MIO24.2 (At5g51840), Arabidopsis thaliana [Q2HIW6]

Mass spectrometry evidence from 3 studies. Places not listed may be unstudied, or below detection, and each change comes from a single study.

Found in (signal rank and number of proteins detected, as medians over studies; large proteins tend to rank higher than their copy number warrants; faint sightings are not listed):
• whole plant	no. 2300 of 10000 (1 study)
• mature pollen	no. 2200 of 3700 (1 study)
• seedling	no. 4000 of 6800 (1 study)